Cation ABC transporter, periplasmic cation-binding protein (PP_3801), Pseudomonas putida

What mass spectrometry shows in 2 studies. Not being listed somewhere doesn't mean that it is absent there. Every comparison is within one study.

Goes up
- cells of engineered Pseudomonas putida KT2440 strains; evolved strain LSM1 vs parental strain JE3692, both in glucose minimal medium: quantified only in Evolved glucose (n=4)
- cells of engineered Pseudomonas putida KT2440 strains; evolved strain LSM1 vs parental strain JE3692, both in high sugar mixture medium: 7.5× (n=4)
- rhamnolipid-producing Pseudomonas putida JAG1 (KT2440 derivative) cells grown in M9 mineral medium; acetate vs glucose as sole carbon source: 1.7× (n=5)